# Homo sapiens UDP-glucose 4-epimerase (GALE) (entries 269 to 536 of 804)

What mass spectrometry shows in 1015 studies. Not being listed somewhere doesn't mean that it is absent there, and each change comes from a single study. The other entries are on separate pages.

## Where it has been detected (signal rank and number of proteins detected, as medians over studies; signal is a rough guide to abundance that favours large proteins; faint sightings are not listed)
- SK-N-SH cells (Homo sapiens with Severe acute respiratory syndrome coronavirus 2); rank 1700 of 4600 (1 study)
- HPAC cells; rank 1200 of 2400 (3 studies, 1100 to 1300)
- 786-O cells; rank 1100 of 1900 (2 studies, 970 to 1200)
- cultured cancer cells; rank 2300 of 8300 (1 study)
- thrombus; rank 1200 of 2300 (1 study)
- teratoma; rank 1500 of 3400 (1 study)
- bronchial epithelial cells; rank 1700 of 4600 (2 studies, 1200 to 2200)
- A549 cells; rank 2000 of 6300 (26 studies, middle half 1500 to 2700)
- HMy2.C1R cells; rank 2200 of 7700 (1 study)
- LNCaP AI cells; rank 2100 of 6700 (1 study)
- DKFZ-BT66 cells; rank 1900 of 5700 (1 study)
- 22Rv1 cells; rank 1800 of 5200 (7 studies, 1200 to 2400)
- cultured breast cell line; rank 2100 of 6900 (1 study)
- LM3 cells; rank 1800 of 5300 (1 study)
- SW620 cells; rank 2100 of 6800 (3 studies, 1100 to 2100)
- BEAS-2B cells; rank 1800 of 5200 (2 studies, 1600 to 2100)
- esophageal epithelium; rank 1300 of 2500 (1 study)
- AGS cells; rank 1900 of 5300 (3 studies, 1400 to 2200)
- HUVEC-CS cells; rank 2000 of 5900 (1 study)
- iPSC-derived neuronal cells; rank 2200 of 7600 (1 study)
- dermal microvascular endothelial cells; rank 2100 of 6700 (2 studies, 1900 to 2300)
- A549-ACE2 cells (Homo sapiens with Severe acute respiratory syndrome-related coronavirus); rank 1900 of 5700 (1 study)
- A2780 cells; rank 2000 of 6100 (4 studies, 1400 to 2300)
- MCF-7 cells; rank 1900 of 5200 (26 studies, middle half 1400 to 2400)
- SNU-423 cells; rank 2100 of 6600 (1 study)
- OV81.2 cells; rank 2200 of 7200 (1 study)
- NCI-H292 cells; rank 1200 of 2000 (1 study)
- HMEC-1 cells; rank 1500 of 3300 (1 study)
- SK-MEL-147 cells; rank 2300 of 8000 (1 study)
- HCCLM3 cells; rank 2000 of 5800 (1 study)
- CaOV3 cells; rank 1900 of 5000 (1 study)
- bladder cancer cell lines; rank 1800 of 4900 (1 study)
- CD8+ T cells; rank 1400 of 2900 (1 study)
- DLD-1 cells; rank 1700 of 4200 (8 studies, middle half 1400 to 1800)
- SU.86.86 cells; rank 2400 of 7900 (1 study)
- T2 cells; rank 1800 of 4700 (1 study)
- PL-21 cells; rank 2000 of 5700 (1 study)
- OKF6/TERT1 cells; rank 1700 of 4100 (1 study)
- OVCAR-8 cells; rank 2100 of 6300 (2 studies, 2100 to 2200)
- OVSAHO cells; rank 1900 of 5000 (1 study)
- HCT-15 cells; rank 2000 of 5900 (2 studies, 1800 to 2300)
- sonicate fluid; rank 1400 of 2700 (1 study)
- urinary bladder; rank 1800 of 4600 (1 study)
- iPSC-derived astrocytes (Homo sapiens with JC polyomavirus); rank 2300 of 7600 (1 study)
- RC-K8 cells; rank 2400 of 7800 (1 study)
- A549 cells (Homo sapiens with Severe acute respiratory syndrome coronavirus 2); rank 1700 of 4100 (4 studies, 1200 to 2700)
- Huh7 cells (Homo sapiens with Severe acute respiratory syndrome coronavirus 2); rank 2100 of 5900 (2 studies, 1400 to 2700)
- melanoma; rank 2300 of 7300 (3 studies, 610 to 3200)
- pancreatic tumor stroma; rank 1200 of 1900 (1 study)
- triple-negative breast cancer cells; rank 1300 of 2300 (1 study)
- U937 cells; rank 2000 of 5400 (6 studies, 1300 to 2500)
- C-28/I2 cells; rank 1700 of 3800 (1 study)
- 143B cells; rank 1800 of 4500 (1 study)
- A-498 cells; rank 2000 of 5300 (2 studies, 1900 to 2100)
- pericytes; rank 2200 of 6500 (1 study)
- iPSC-derived midbrain dopaminergic neurons; rank 2300 of 6800 (2 studies, 1900 to 2700)
- telencephalic organoids; rank 2100 of 5900 (1 study)
- cardiac fibroblasts; rank 1400 of 2400 (1 study)
- T24 cells; rank 2100 of 5700 (3 studies, 1400 to 2300)
- A549 cells (Homo sapiens with Influenza A virus); rank 2300 of 7100 (4 studies, 1200 to 3000)
- PANC-1 and stellate cell co-culture; rank 1300 of 2200 (1 study)
- metastatic pancreatic ductal adenocarcinoma tumor; rank 2300 of 7000 (1 study)
- iPSC-derived retinal pigment epithelium; rank 2400 of 7600 (1 study)
- monocyte-derived mature dendritic cells (Homo sapiens with Human alphaherpesvirus 1); rank 1700 of 3900 (1 study)
- mature monocyte-derived dendritic cells (Homo sapiens with human herpesvirus 1); rank 1700 of 3800 (1 study)
- glioblastoma cells; rank 2400 of 7200 (3 studies, 2000 to 2600)
- frontal cortex; rank 1800 of 4100 (3 studies, 850 to 2700)
- SK-HEP-1 cells; rank 1700 of 3600 (1 study)
- exocrine pancreas; rank 2100 of 5800 (2 studies, 1900 to 2400)
- anterior lens capsule; rank 2100 of 5500 (1 study)
- pancreatic stellate cells; rank 1800 of 4200 (1 study)
- A549-ACE2 cells (Homo sapiens with Severe acute respiratory syndrome coronavirus 2); rank 2200 of 6000 (2 studies, 2000 to 2400)
- uterine fluid; rank 1400 of 2400 (1 study)
- HEK293 Flp-In cells; rank 2600 of 8400 (1 study)
- sputum; rank 1300 of 2200 (2 studies, 900 to 1800)
- pancreatic cancer cells; rank 2400 of 7000 (2 studies, 1700 to 3000)
- Caki-2 cells; rank 1600 of 3300 (1 study)
- SCC13 cells; rank 1900 of 4400 (1 study)
- kidney tubules; rank 2000 of 5000 (1 study)
- meninges; rank 1600 of 3100 (1 study)
- SUM159PT cells; rank 2100 of 5600 (5 studies, 1200 to 2400)
- iPSC-derived cardiac cells; rank 2400 of 6800 (1 study)
- ascending colon; rank 1400 of 2300 (1 study)
- HPDE cells; rank 1500 of 2500 (1 study)
- cholangiocytes; rank 2500 of 7500 (1 study)
- KYSE-270 cells; rank 2600 of 8300 (1 study)
- breast tumor; rank 1900 of 4400 (6 studies, 1500 to 2500)
- UT-7 cells; rank 2200 of 5900 (1 study)
- WPMY-1 cells; rank 1600 of 3100 (1 study)
- SK-BR-3 cells; rank 2200 of 5600 (3 studies, 1800 to 3000)
- cancer cell lines; rank 2400 of 6900 (2 studies, 2000 to 2900)
- monocytes (Homo sapiens with Zika virus); rank 1600 of 2800 (1 study)
- BT-549 cells; rank 2500 of 7000 (3 studies, 1600 to 4400)
- SH-SY5Y cells; rank 2600 of 7500 (13 studies, middle half 1900 to 3500)
- LP-1 cells; rank 2700 of 8100 (1 study)
- brain microvascular endothelial cells; rank 2100 of 4900 (5 studies, 1600 to 2600)
- pericytes (Homo sapiens with Human immunodeficiency virus 1 with Severe acute respiratory syndrome coronavirus 2); rank 2400 of 6500 (1 study)
- vertebra bone marrow; rank 2200 of 5400 (1 study)
- myotubes; rank 2100 of 4800 (1 study)
- ECRF24 cells; rank 1700 of 3300 (1 study)
- cardiac organoids; rank 2200 of 5200 (2 studies, 2000 to 2400)
- kidney organoids; rank 1900 of 3800 (2 studies, 1800 to 2100)
- PL45 cells; rank 1500 of 2500 (1 study)
- nasal mucosa; rank 1900 of 4000 (1 study)
- 1BR3-hTERT cells; rank 2700 of 7400 (1 study)
- HFFF-TERT fibroblasts; rank 2600 of 6900 (2 studies, 2300 to 2800)
- A549-ACE2 cells; rank 2400 of 6000 (2 studies, 2200 to 2600)
- HFFF-TERT fibroblasts (Homo sapiens with Vaccinia virus); rank 2600 of 6900 (2 studies, 2400 to 2800)
- liver sinusoidal endothelial cells; rank 2600 of 6800 (1 study)
- PLB-985 cells; rank 2400 of 5900 (1 study)
- cervical squamous cell carcinoma cells; rank 2500 of 6300 (1 study)
- HaCaT cells (Homo sapiens with Human alphaherpesvirus 1); rank 2400 of 5800 (1 study)
- substantia nigra; rank 2300 of 5200 (1 study)
- pericytes (Homo sapiens with Severe acute respiratory syndrome coronavirus 2); rank 2600 of 6500 (1 study)
- Huh7 cells (Homo sapiens with MERS coronavirus); rank 2600 of 6900 (1 study)
- cortical organoids; rank 2200 of 4900 (4 studies, 2000 to 2700)
- iPSC-derived neurons; rank 2600 of 6900 (5 studies, 2300 to 4700)
- entorhinal cortex; rank 2200 of 4800 (1 study)
- lentoid bodies; rank 3000 of 8700 (1 study)
- cancer-associated fibroblasts; rank 2600 of 6700 (2 studies, 1400 to 3800)
- A673 cells; rank 2400 of 5900 (2 studies, 2200 to 2700)
- low-density neutrophils; rank 1800 of 3200 (1 study)
- Huh7 cells; rank 2700 of 7300 (10 studies, middle half 2400 to 3000)
- RD cells; rank 2800 of 7700 (2 studies, 2100 to 3500)
- MIA PaCa-2 cells; rank 2500 of 6100 (7 studies, 1400 to 3900)
- skin; rank 2300 of 5000 (2 studies, 1600 to 3000)
- SK-N-SH cells (Homo sapiens with West Nile virus); rank 1800 of 3200 (1 study)
- lung adenocarcinoma cells; rank 2700 of 7100 (2 studies, 2000 to 3400)
- lung microvascular endothelial cells; rank 2200 of 4600 (1 study)
- KG-1 cells; rank 2500 of 6000 (1 study)
- Ewing sarcoma cells; rank 2800 of 7300 (1 study)
- Hs 766T cells; rank 1700 of 2700 (1 study)
- SKM-1 cells; rank 2500 of 6000 (1 study)
- diffuse intrinsic pontine glioma cells; rank 2100 of 4100 (1 study)
- iPSC-derived cortical neurons; rank 2400 of 5500 (2 studies, 2100 to 2800)
- 2102Ep cells; rank 1900 of 3200 (1 study)
- foreskin fibroblasts; rank 2300 of 4900 (2 studies, 1700 to 2900)
- HL-60 cells; rank 2400 of 5500 (4 studies, 1200 to 3500)
- H1299 cells; rank 2800 of 7300 (3 studies, 1900 to 3600)
- PEO1 cells; rank 2600 of 6300 (1 study)
- mature monocyte-derived dendritic cells; rank 2000 of 3800 (1 study)
- K029A cells; rank 2700 of 6600 (1 study)
- hematopoietic stem cells; rank 2000 of 3500 (1 study)
- cerebral organoids; rank 2500 of 5700 (6 studies, 1300 to 4400)
- coronary artery endothelial cells; rank 2300 of 4700 (3 studies, 1100 to 2500)
- neural progenitor cells; rank 2800 of 7300 (3 studies, 2700 to 4100)
- monocytes; rank 1900 of 3400 (2 studies, 1600 to 2300)
- VCaP cells; rank 2600 of 6300 (2 studies, 2100 to 3200)
- left ventricle; rank 2500 of 5600 (2 studies)
- gingival fibroblasts (Homo sapiens with Human alphaherpesvirus 1); rank 2400 of 5200 (1 study)
- intrahepatic cholangiocarcinoma cell lines; rank 1700 of 2700 (1 study)
- KBM-7 cells; rank 2900 of 7500 (1 study)
- MV4-11 cells; rank 2700 of 6700 (5 studies, 2300 to 3700)
- H1944 cells; rank 1700 of 2700 (1 study)
- SK-N-SH cells (Homo sapiens with Japanese encephalitis virus); rank 1900 of 3200 (1 study)
- cerebral cortex; rank 2600 of 6100 (2 studies, 2600 to 2700)
- SGBS preadipocytes; rank 1700 of 2600 (1 study)
- Jurkat cells; rank 2800 of 6700 (12 studies, middle half 1700 to 3000)
- pleura; rank 2500 of 5500 (1 study)
- activated CD4+ T cells; rank 2000 of 3400 (1 study)
- SK-N-SH cells; rank 2000 of 3300 (1 study)
- HGEK-16 gingival keratinocytes (Homo sapiens with Aggregatibacter aphrophilus); rank 2000 of 3300 (1 study)
- UPMD2 cells; rank 1900 of 3200 (1 study)
- soleus muscle; rank 2000 of 3600 (1 study)
- HGEK-16 gingival keratinocytes (Homo sapiens with Aggregatibacter actinomycetemcomitans); rank 2000 of 3300 (1 study)
- osteoblasts; rank 2900 of 7100 (1 study)
- dental pulp stem cells; rank 2300 of 4400 (1 study)
- Panc 10.05 cells; rank 2600 of 5500 (1 study)
- pelvis; rank 2600 of 5400 (1 study)
- KMS-34 cells; rank 2400 of 4700 (1 study)
- mesenchymal stem cells; rank 2800 of 6300 (3 studies, 2000 to 2800)
- LN-229 cells; rank 1900 of 2900 (1 study)
- NBL-S cells; rank 2200 of 3900 (1 study)
- OCI cells; rank 1900 of 2900 (1 study)
- bone marrow stromal stem cells; rank 2100 of 3700 (1 study)
- neutrophils; rank 1900 of 3000 (3 studies, 1900 to 2300)
- breast; rank 2700 of 5900 (3 studies, 260 to 2900)
- THP-1 macrophages; rank 2600 of 5500 (5 studies, 1700 to 3800)
- synovial fibroblasts; rank 2700 of 6000 (1 study)
- T cells; rank 1900 of 3000 (3 studies, 1900 to 2100)
- EOL-1 cells; rank 2700 of 5900 (1 study)
- Mono-Mac-6 cells; rank 2700 of 6000 (1 study)
- LS174T cells; rank 2400 of 4700 (2 studies, 1300 to 3600)
- head and neck squamous cell carcinoma tumor; rank 3400 of 9200 (1 study)
- AML cells; rank 2800 of 6200 (2 studies, 2600 to 3000)
- iPSC-derived neural cells; rank 3200 of 8300 (1 study)
- fibroblasts (Homo sapiens with Murine respirovirus); rank 3100 of 7300 (1 study)
- PNT1A cells; rank 2600 of 5300 (1 study)
- A431/CCKBR cells; rank 2100 of 3500 (1 study)
- NALM-6 cells; rank 3200 of 8100 (1 study)
- MRC-5 cells (Homo sapiens with Simian adenovirus Y25 with Severe acute respiratory syndrome coronavirus 2); rank 2800 of 5900 (1 study)
- HMC3 cells; rank 3200 of 8100 (2 studies, 1500 to 4900)
- MRC-5 cells; rank 2800 of 5900 (1 study)
- hepatic progenitor cells; rank 2100 of 3400 (1 study)
- iPSC-derived astrocytes; rank 3000 of 6900 (3 studies, 1200 to 3100)
- left atrium; rank 2600 of 5300 (1 study)
- iPSC-derived podocytes; rank 2100 of 3400 (1 study)
- HGEK-16 gingival keratinocytes; rank 2000 of 3100 (1 study)
- HFF-1 cells; rank 2900 of 6500 (2 studies, 2100 to 3800)
- Ramos cells; rank 3000 of 6600 (3 studies, 2100 to 3400)
- LM2 cells; rank 3100 of 7400 (1 study)
- A549 cells (Homo sapiens with Human adenovirus C serotype 5); rank 2700 of 5600 (1 study)
- OCI-AML3 cells; rank 2600 of 5100 (2 studies, 2400 to 2800)
- germinal vesicle oocytes; rank 2800 of 6000 (1 study)
- 293T cells; rank 3200 of 7600 (1 study)
- H1975 cells; rank 2000 of 3000 (1 study)
- astrocytes (Homo sapiens with Severe acute respiratory syndrome coronavirus 2); rank 2700 of 5600 (1 study)
- HFFF-TERT fibroblasts (Homo sapiens with human cytomegalovirus); rank 2800 of 5800 (1 study)
- MO3.13 cells; rank 2100 of 3200 (1 study)
- KGN cells; rank 2400 of 4200 (2 studies)
- HGEK-16 gingival keratinocytes (Homo sapiens with Aggregatibacter aphrophilus with Aggregatibacter actinomycetemcomitans); rank 2100 of 3300 (1 study)
- OCI-AML5 cells; rank 2800 of 5900 (1 study)
- MEL202 R625G-DEG cells; rank 3300 of 7900 (1 study)
- granulosa cells; rank 2500 of 4600 (1 study)
- vertebra; rank 2800 of 5700 (1 study)
- 293T cells (Homo sapiens with Severe acute respiratory syndrome coronavirus 2); rank 3200 of 7600 (1 study)
- ERα-CALUX cells; rank 2500 of 4700 (1 study)
- HLE-B3 cells; rank 2500 of 4600 (1 study)
- bone marrow mesenchymal progenitor cells; rank 2200 of 3500 (1 study)
- TEX cells; rank 3100 of 6800 (1 study)
- mobilized peripheral blood CD34+ cells; rank 3400 of 8300 (1 study)
- A549 cells (Homo sapiens with Simian adenovirus Y25 with Severe acute respiratory syndrome coronavirus 2); rank 3000 of 6400 (1 study)
- acute myeloid leukemia cells; rank 2500 of 4300 (1 study)
- ME-1 cells; rank 2800 of 5800 (1 study)
- medulloblastoma tumor; rank 3400 of 8300 (1 study)
- patient-derived glioblastoma cells; rank 2400 of 4100 (1 study)
- myoblasts; rank 2200 of 3400 (1 study)
- Merkel cell carcinoma xenograft tumor (Homo sapiens with Mus musculus); rank 3900 of 11000 (1 study)
- oral squamous cell carcinoma; rank 2600 of 4600 (1 study)
- MM6 cells; rank 2900 of 5900 (1 study)
- MM.1S cells; rank 2900 of 5900 (7 studies, 2100 to 3400)
- aortic smooth muscle cells; rank 2800 of 5300 (1 study)
- placental villi; rank 2200 of 3200 (1 study)
- pelvis bone marrow; rank 2800 of 5500 (1 study)
- OPM-2 cells; rank 3400 of 8100 (1 study)
- placental villi (Homo sapiens with Zika virus); rank 2200 of 3200 (1 study)
- Hs 578T cells; rank 2900 of 5600 (2 studies, 2000 to 3800)
- NCI-H660 cells; rank 3800 of 9500 (1 study)
- JeKo-1 cells; rank 2900 of 5500 (1 study)
- neurons; rank 2900 of 5800 (1 study)
- tumor pericytes; rank 2900 of 5600 (1 study)
- SD-1 cells; rank 2900 of 5700 (1 study)
- OV231 cells; rank 3300 of 7200 (1 study)
- skull; rank 2800 of 5100 (1 study)
- skull bone marrow; rank 2600 of 4300 (1 study)
- MDA-MB-231-LM2 cells; rank 3000 of 5600 (1 study)
- brain; rank 3200 of 6300 (1 study)
- blood neutrophils; rank 2600 of 4100 (6 studies, 1400 to 2800)
- proximal tubular epithelial cells; rank 3200 of 6400 (1 study)
- stratum corneum; rank 2400 of 3500 (1 study)
- honeycomb cyst airway; rank 2400 of 3500 (1 study)
- synovial membrane; rank 3300 of 7000 (1 study)
- tumor; rank 3200 of 6200 (1 study)
- prefrontal cortex; rank 2900 of 5100 (2 studies, 1100 to 4600)
- glioma stem cells; rank 3700 of 8500 (2 studies, 2600 to 4800)
- Kasumi-1 cells; rank 2900 of 5000 (2 studies, 2800 to 2900)
- HFFF-TERT fibroblasts (Homo sapiens with Human betaherpesvirus 5); rank 3400 of 7000 (2 studies, 3000 to 3800)
- astrocytes (Homo sapiens with Human immunodeficiency virus 1 with Severe acute respiratory syndrome coronavirus 2); rank 3000 of 5600 (1 study)
- MOLT-4 cells; rank 3200 of 6100 (1 study)
- skin fibroblasts; rank 2800 of 4900 (4 studies, 2400 to 3500)
- temporal cortex; rank 2800 of 4800 (2 studies, 2400 to 3300)
- prostate cancer cells; rank 3700 of 8400 (2 studies, 3200 to 4200)
- RPMI-8226 cells; rank 3200 of 6200 (2 studies, 2900 to 3500)
- induced neurons; rank 3600 of 7600 (3 studies, 3200 to 5900)
- astrocytes; rank 2800 of 4800 (2 studies, 2400 to 3200)
- osteosarcoma cells; rank 3400 of 7100 (1 study)
- AC16 cells; rank 3300 of 6500 (2 studies, 2900 to 3700)
- differentiated neural progenitor cells; rank 3200 of 5900 (1 study)